Escherichia coli CDP-diacylglycerol pyrophosphatase (cdh)

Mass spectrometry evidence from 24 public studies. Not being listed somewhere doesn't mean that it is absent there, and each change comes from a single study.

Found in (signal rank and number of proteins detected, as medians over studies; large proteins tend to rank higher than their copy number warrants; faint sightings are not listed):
cultured cells (Escherichia coli with Escherichia virus T7): no. 1400 of 2700 (1 study)
cultured cells: no. 1200 of 2000 (14 studies, middle half 1000 to 1300)

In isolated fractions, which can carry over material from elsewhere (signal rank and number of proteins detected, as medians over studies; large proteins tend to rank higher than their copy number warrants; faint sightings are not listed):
cultured cells, 30S ribosomal particles: no. 170 of 1000 (1 study)
cultured cells, membrane vesicles, gradient fraction 4: no. 280 of 2000 (1 study)
cultured cells, 40S particles: no. 210 of 1000 (1 study)
cultured cells, membrane vesicles, gradient fraction 5: no. 290 of 2000 (1 study)
cultured cells, 50S ribosomal particles: no. 210 of 860 (1 study)
cultured cells, membrane vesicles, gradient fraction 6: no. 320 of 2000 (1 study)
cultured cells, 20S particles: no. 250 of 1100 (1 study)
cultured cells, membrane vesicles, gradient fraction 3: no. 300 of 1600 (1 study)
cultured cells, Tris/Triton X-100-soluble fraction: no. 240 of 820 (1 study)
cultured cells, membranes: no. 390 of 2000 (1 study)
cultured cells, membrane vesicles, gradient fraction 7: no. 410 of 2000 (1 study)
cultured cells, membrane vesicles, gradient fraction 11: no. 410 of 1900 (1 study)
cultured cells, membrane vesicles: no. 390 of 1500 (1 study)
cultured cells, membrane vesicles, gradient fraction 8: no. 460 of 2000 (1 study)
cultured cells, insoluble fraction: no. 510 of 2000 (2 studies, 500 to 510)

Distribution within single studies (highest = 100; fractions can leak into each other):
fractions of cultured cells: membrane vesicles, gradient fraction 4 100, membrane vesicles, gradient fraction 5 87, membrane vesicles, gradient fraction 3 84, membrane vesicles, gradient fraction 6 75, down to membrane vesicles 49
fractions of cultured cells: Tris/Triton X-100-soluble fraction 100

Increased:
periplasmic hGH production (Hbp signal peptide) vs empty vector [Escherichia coli W3110 Δrha cells carrying a rhamnose-inducible expression vector, grown in LB]: quantified only in Hbp-hGH (n=3)
aerobic vs anaerobic growth, wild type [Escherichia coli K-12 MG1655 cells grown in MOPS glucose minimal medium]: 2.8x (n=3)
hfq deletion vs wild type [Escherichia coli K-12 MG1655 cells grown in Gutnick minimal medium and nitrogen-starved for 24 h]: 2.2x (n=3)
5x rnpA49 amplification vs rnpA49 parent, both at 40 C [Escherichia coli K-12 MG1655 cultures]: 1.3x (n=2)
corramycin (0.125x MIC) vs DMSO [Escherichia coli ATCC 25922 cells grown in LB to early stationary phase]: 1.6x (n=4)
glucose plus casamino acids vs glucose only, strain LY177 [Escherichia coli cells grown in M9 minimal medium]: quantified only in LY177 CAA (n=3)

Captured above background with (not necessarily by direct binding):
DXPS-ABP 1 adduct pull-down vs biotin control [pull-downs from Escherichia coli MG1655 lysate with immobilized DXPS-ABP 1 adducts]: 2.7x (n=3, technical repeats)

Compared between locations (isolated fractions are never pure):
Tris/Triton X-100-soluble fraction vs Tris-soluble fraction [Escherichia coli K-12 MG1655 cells grown in LB to early stationary phase]: quantified only in Triton-soluble (n=3)